Proteasome (Prosome macropain) activator subunit 1 (Pa28 alpha) (psme1), Xenopus tropicalis

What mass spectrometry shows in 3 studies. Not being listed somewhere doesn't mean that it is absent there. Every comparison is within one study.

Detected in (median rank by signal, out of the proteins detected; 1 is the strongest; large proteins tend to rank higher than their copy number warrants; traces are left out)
- stratum corneum	no. 32 of 290 (1 study)
- toe tip with claw	no. 460 of 2100 (1 study)
- back skin	no. 680 of 2100 (1 study)
- toe tip	no. 740 of 2300 (1 study)
- embryo	no. 680 of 1900 (1 study)

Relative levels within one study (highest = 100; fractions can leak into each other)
- toe tip with claw 100, back skin 50, toe tip 42

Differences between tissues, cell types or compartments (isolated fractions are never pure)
- clawed inner toe tips vs back skin, in Xenopus tropicalis: 1.9-fold higher (n=3)